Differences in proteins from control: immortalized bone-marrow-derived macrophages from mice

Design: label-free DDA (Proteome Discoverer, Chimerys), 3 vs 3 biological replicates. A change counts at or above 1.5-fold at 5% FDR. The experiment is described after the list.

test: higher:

| Gene | Description | Fold | Same direction in |
| --- | --- | --- | --- |
| Arhgap6 | Rho GTPase-activating protein 6 | 6-fold | 3/3 |
| Cks1b | Cyclin-dependent kinases regulatory subunit 1 | 5.8-fold | 2/2 |
| Ctla2b | Protein CTLA-2-beta | 5.6-fold | 3/3 |
| Arsb | Arylsulfatase B | 5.6-fold | 3/3 |
| C1qc | Complement C1q subcomponent subunit C | 5.2-fold | 3/3 |
| Gusb | Beta-glucuronidase | 4.9-fold | 3/3 |
| Decr2 | Peroxisomal 2,4-dienoyl-CoA reductase [(3E)-enoyl-CoA-producing] | 4.7-fold | 3/3 |
| Clec10a | C-type lectin domain family 10 member A | 4.7-fold | 3/3 |
| Colec12 | Collectin-12 | 4.6-fold | 3/3 |
| Golim4 | Golgi integral membrane protein 4 | 4.4-fold | 3/3 |
| Gstz1 | Maleylacetoacetate isomerase | 4.2-fold | 3/3 |
| Pola2 | DNA polymerase alpha subunit B | 4.1-fold | 3/3 |
| Fam234a | Protein FAM234A | 4.1-fold | 3/3 |
| Rasa3 | Ras GTPase-activating protein 3 | 3.6-fold | 3/3 |
| Uhrf1 | E3 ubiquitin-protein ligase UHRF1 | 3.5-fold | 3/3 |
| Kdm3a | Lysine-specific demethylase 3A | 3.3-fold | 3/3 |
| Fuca1 | Tissue alpha-L-fucosidase | 3.2-fold | 3/3 |
| Alcam | CD166 antigen | 3.2-fold | 3/3 |
| Itga4 | Integrin alpha-4 | 3.2-fold | 3/3 |
| Knop1 | Lysine-rich nucleolar protein 1 | 3.1-fold | 3/3 |
| Sod1 | Superoxide dismutase [Cu-Zn] | 3.1-fold | 3/3 |
| Rftn1 | Raftlin | 3.1-fold | 3/3 |
| Kntc1 | Kinetochore-associated protein 1 | 2.8-fold | 3/3 |
| Prim2 | DNA primase large subunit | 2.7-fold | 3/3 |
| Abcb1b | ATP-dependent translocase ABCB1 | 2.6-fold | 3/3 |
| Pald1 | Paladin | 2.6-fold | 3/3 |
| Stat5b | Signal transducer and activator of transcription 5B | 2.4-fold | 3/3 |
| Rrm2 | Ribonucleoside-diphosphate reductase subunit M2 | 2.4-fold | 3/3 |
| Plau | Urokinase-type plasminogen activator | 2.4-fold | 3/3 |
| Cyc1 | Cytochrome c1, heme protein, mitochondrial | 2.4-fold | 3/3 |
| Fabp3 | Fatty acid-binding protein, heart | 2.3-fold | 3/3 |
| Psip1 | PC4 and SFRS1-interacting protein | 2.3-fold | 3/3 |
| Lss | Lanosterol synthase | 2.1-fold | 3/3 |
| Slc16a1 | Monocarboxylate transporter 1 | 2.1-fold | 3/3 |
| Skic3 | Superkiller complex protein 3 | 2-fold | 3/3 |
| C5ar1 | C5a anaphylatoxin chemotactic receptor 1 | 1.9-fold | 3/3 |
| Kpna2 | Importin subunit alpha-1 | 1.9-fold | 3/3 |
| Ncapd2 | Condensin complex subunit 1 | 1.8-fold | 3/3 |
| Rrm1 | Ribonucleoside-diphosphate reductase large subunit | 1.8-fold | 3/3 |
| Ube2c | Ubiquitin-conjugating enzyme E2 C | 1.8-fold | 3/3 |
| Cst3 | Cystatin-C | 1.7-fold | 3/3 |
| Ncaph | Condensin complex subunit 2 | 1.7-fold | 3/3 |
| Man2b1 | Lysosomal alpha-mannosidase | 1.7-fold | 3/3 |
| Csf1r | Macrophage colony-stimulating factor 1 receptor | 1.7-fold | 3/3 |
| Itgb1 | Integrin beta-1 | 1.7-fold | 3/3 |
| Smpdl3b | Acid sphingomyelinase-like phosphodiesterase 3b | 1.6-fold | 3/3 |
| Mrc1 | Macrophage mannose receptor 1 | 1.6-fold | 3/3 |
| Atp1a1 | Sodium/potassium-transporting ATPase subunit alpha-1 | 1.6-fold | 3/3 |
| Cdk1 | Cyclin-dependent kinase 1 | 1.6-fold | 3/3 |
| Msh2 | DNA mismatch repair protein Msh2 | 1.6-fold | 3/3 |
| Tmpo | Lamina-associated polypeptide 2, isoforms alpha/zeta | 1.6-fold | 3/3 |
| Ppat | Amidophosphoribosyltransferase | 1.6-fold | 3/3 |
| Sptan1 | Spectrin alpha chain, non-erythrocytic 1 | 1.6-fold | 3/3 |
| Rps6ka4 | Ribosomal protein S6 kinase alpha-4 | 1.5-fold | 3/3 |
| Plod1 | Procollagen-lysine,2-oxoglutarate 5-dioxygenase 1 | 1.5-fold | 3/3 |
| Lsp1 | Lymphocyte-specific protein 1 | 1.5-fold | 3/3 |
| Lrp1 | Prolow-density lipoprotein receptor-related protein 1 | 1.5-fold | 3/3 |

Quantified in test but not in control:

| Gene name | Description | Replicates detected |
| --- | --- | --- |
| Pdcd4 | Programmed cell death protein 4 | 3/3 |
| Hpgd | 15-hydroxyprostaglandin dehydrogenase [NAD(+)] | 3/3 |
| Timm10b | Mitochondrial import inner membrane translocase subunit Tim10 B | 3/3 |
| Trappc10 | Trafficking protein particle complex subunit 10 | 3/3 |
| Lrrk1 | Leucine-rich repeat serine/threonine-protein kinase 1 | 3/3 |

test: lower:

| Gene | Protein name | Fold | Same direction in |
| --- | --- | --- | --- |
| Saa3 | Serum amyloid A-3 protein | 150-fold | 2/2 |
| Pyhin1 | Pyrin and HIN domain-containing protein 1 | 24-fold | 2/2 |
| Il1b | Interleukin-1 beta | 17-fold | 2/2 |
| Gbp7 | Guanylate-binding protein 7 | 13-fold | 3/3 |
| Gbp2 | Guanylate-binding protein 2 | 12-fold | 3/3 |
| Ptgs2 | Prostaglandin G/H synthase 2 | 12-fold | 2/2 |
| Acod1 | Cis-aconitate decarboxylase | 12-fold | 3/3 |
| Pdcl | Phosducin-like protein | 7.8-fold | 2/2 |
| Lrrc25 | Leucine-rich repeat-containing protein 25 | 7.3-fold | 3/3 |
| Ifit2 | Interferon-induced protein with tetratricopeptide repeats 2 | 7.2-fold | 3/3 |
| Isg20 | Interferon-stimulated gene 20 kDa protein | 7-fold | 3/3 |
| Rab11fip1 | Rab11 family-interacting protein 1 | 5.8-fold | 3/3 |
| Upp1 | Uridine phosphorylase 1 | 5.5-fold | 3/3 |
| Ifit1 | Antiviral innate immune response effector IFIT1 | 5.3-fold | 3/3 |
| Sphk2 | Sphingosine kinase 2 | 4.1-fold | 3/3 |
| Il1rn | Interleukin-1 receptor antagonist protein | 4.1-fold | 3/3 |
| Sod2 | Superoxide dismutase [Mn], mitochondrial | 4.1-fold | 3/3 |
| Brap | BRCA1-associated protein | 3.9-fold | 3/3 |
| Lpp | Lipoma-preferred partner homolog | 3.8-fold | 3/3 |
| Nt5c3a | Cytosolic 5'-nucleotidase 3A | 3.7-fold | 3/3 |
| Cth | Cystathionine gamma-lyase | 3.6-fold | 3/3 |
| Irgm2 | Immunity-related GTPase family M protein 2 | 3.4-fold | 3/3 |
| Rapgef2 | Rap guanine nucleotide exchange factor 2 | 3.4-fold | 3/3 |
| Arg1 | Arginase-1 | 3.3-fold | 3/3 |
| Samsn1 | SAM domain-containing protein SAMSN-1 | 3.1-fold | 3/3 |
| Mapre2 | Microtubule-associated protein RP/EB family member 2 | 3-fold | 3/3 |
| Glrx | Glutaredoxin-1 | 3-fold | 3/3 |
| Cmpk2 | UMP-CMP kinase 2, mitochondrial | 3-fold | 3/3 |
| Hmox1 | Heme oxygenase 1 | 2.9-fold | 3/3 |
| Ca13 | Carbonic anhydrase 13 | 2.8-fold | 3/3 |
| Marcks | Myristoylated alanine-rich C-kinase substrate | 2.7-fold | 3/3 |
| Prdx5 | Peroxiredoxin-5, mitochondrial | 2.7-fold | 3/3 |
| Sqstm1 | Sequestosome-1 | 2.6-fold | 3/3 |
| Msr1 | Macrophage scavenger receptor types I and II | 2.6-fold | 3/3 |
| Cebpb | CCAAT/enhancer-binding protein beta | 2.6-fold | 3/3 |
| Mlkl | Mixed lineage kinase domain-like protein | 2.5-fold | 3/3 |
| Oasl1 | 2'-5'-oligoadenylate synthase-like protein 1 | 2.5-fold | 3/3 |
| Gsr | Glutathione reductase, mitochondrial | 2.5-fold | 3/3 |
| Ehd1 | EH domain-containing protein 1 | 2.4-fold | 3/3 |
| Dhx58 | ATP-dependent RNA helicase DHX58 | 2.4-fold | 3/3 |
| Ifi211 | Interferon-activable protein 211 | 2.4-fold | 3/3 |
| Malt1 | Mucosa-associated lymphoid tissue lymphoma translocation protein 1 homolog | 2.4-fold | 3/3 |
| Ifit3 | Interferon-induced protein with tetratricopeptide repeats 3 | 2.4-fold | 3/3 |
| Lcp2 | Lymphocyte cytosolic protein 2 | 2.3-fold | 3/3 |
| Pstpip1 | Proline-serine-threonine phosphatase-interacting protein 1 | 2.2-fold | 3/3 |
| Marcksl1 | MARCKS-related protein | 2.2-fold | 3/3 |
| Stat2 | Signal transducer and activator of transcription 2 | 2.2-fold | 3/3 |
| Hck | Tyrosine-protein kinase HCK | 2.1-fold | 3/3 |
| Ifih1 | Interferon-induced helicase C domain-containing protein 1 | 2.1-fold | 3/3 |
| Tnfaip8 | Tumor necrosis factor alpha-induced protein 8 | 2.1-fold | 3/3 |
| Plek | Pleckstrin | 2.1-fold | 3/3 |
| Parp3 | Protein mono-ADP-ribosyltransferase PARP3 | 2.1-fold | 3/3 |
| Uchl1 | Ubiquitin carboxyl-terminal hydrolase isozyme L1 | 2-fold | 3/3 |
| Ero1a | ERO1-like protein alpha | 2-fold | 3/3 |
| Flnb | Filamin-B | 2-fold | 3/3 |
| Kctd12 | BTB/POZ domain-containing protein KCTD12 | 1.9-fold | 3/3 |
| Ass1 | Argininosuccinate synthase | 1.9-fold | 3/3 |
| Sbds | Ribosome maturation protein SBDS | 1.9-fold | 3/3 |
| Sp110 | Sp110 nuclear body protein | 1.9-fold | 3/3 |
| Pi4k2a | Phosphatidylinositol 4-kinase type 2-alpha | 1.9-fold | 3/3 |
| Rigi | Antiviral innate immune response receptor RIG-I | 1.9-fold | 3/3 |
| Spp1 | Osteopontin | 1.9-fold | 3/3 |
| Gclm | Glutamate--cysteine ligase regulatory subunit | 1.9-fold | 3/3 |
| Dtx3l | E3 ubiquitin-protein ligase DTX3L | 1.9-fold | 3/3 |
| Usp25 | Ubiquitin carboxyl-terminal hydrolase 25 | 1.8-fold | 3/3 |
| Micall2 | MICAL-like protein 2 | 1.8-fold | 3/3 |
| Stat1 | Signal transducer and activator of transcription 1 | 1.8-fold | 3/3 |
| Vasp | Vasodilator-stimulated phosphoprotein | 1.8-fold | 3/3 |
| Parp14 | Protein mono-ADP-ribosyltransferase PARP14 | 1.8-fold | 3/3 |
| Flna | Filamin-A | 1.8-fold | 3/3 |
| Syk | Tyrosine-protein kinase SYK | 1.8-fold | 3/3 |
| Stap1 | Signal-transducing adaptor protein 1 | 1.8-fold | 3/3 |
| Fabp4 | Fatty acid-binding protein, adipocyte | 1.7-fold | 3/3 |
| Trex1 | Three-prime repair exonuclease 1 | 1.7-fold | 3/3 |
| Gas7 | Growth arrest-specific protein 7 | 1.7-fold | 3/3 |
| Mapkapk2 | MAP kinase-activated protein kinase 2 | 1.6-fold | 3/3 |
| Ncf1 | Neutrophil cytosol factor 1 | 1.6-fold | 3/3 |
| Hcls1 | Hematopoietic lineage cell-specific protein | 1.6-fold | 3/3 |
| Oas3 | 2'-5'-oligoadenylate synthase 3 | 1.6-fold | 3/3 |
| Blvrb | Flavin reductase (NADPH) | 1.6-fold | 3/3 |
| Fyb1 | FYN-binding protein 1 | 1.6-fold | 3/3 |
| Prdx1 | Peroxiredoxin-1 | 1.6-fold | 3/3 |
| Nop14 | Nucleolar protein 14 | 1.6-fold | 3/3 |
| Esd | S-formylglutathione hydrolase | 1.6-fold | 3/3 |
| Nfkb2 | Nuclear factor NF-kappa-B p100 subunit | 1.6-fold | 3/3 |
| Tpm4 | Tropomyosin alpha-4 chain | 1.6-fold | 3/3 |
| Acsl1 | Long-chain-fatty-acid--CoA ligase 1 | 1.6-fold | 3/3 |
| Abcf1 | ATP-binding cassette sub-family F member 1 | 1.5-fold | 3/3 |
| Pik3ap1 | Phosphoinositide 3-kinase adapter protein 1 | 1.5-fold | 3/3 |
| Myo1e | Unconventional myosin-Ie | 1.5-fold | 3/3 |
| Nub1 | NEDD8 ultimate buster 1 | 1.5-fold | 3/3 |
| Rps24 | Small ribosomal subunit protein eS24 | 1.5-fold | 3/3 |
| Nfkb1 | Nuclear factor NF-kappa-B p105 subunit | 1.5-fold | 3/3 |
| Rnf213 | E3 ubiquitin-protein ligase RNF213 | 1.5-fold | 3/3 |

The comparison: extracellular lipid IVa vs extracellular Kdo2-lipid A (1 ng/mL, 24 h). Immortalized mouse bone-marrow-derived macrophages were exposed for 24 hours to 1 ng/mL of either lipid IVa or Kdo2-lipid A added to the medium, and the two treatments were compared directly. Kdo2-lipid A is hexa-acylated and strongly activates TLR4/MD-2. Lipid IVa is tetra-acylated and is a much weaker agonist of mouse TLR4. The contrast shows how lipid A acylation affects the macrophage response.

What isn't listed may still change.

Inflammatory and interferon-induced proteins are lower with lipid IVa than with Kdo2-lipid A, including serum amyloid A3, IL-1β, COX-2 (Ptgs2), Acod1, GBP2, GBP7, IFIT1 and IFIT2. Proteins that are higher with lipid IVa include lysosomal hydrolases (Arsb, Gusb, Fuca1, Man2b1), the lectin Clec10a and DNA-replication proteins (Pola2, Prim2, Rrm2, Uhrf1). This pattern fits a near-resting state rather than a specific response to lipid IVa.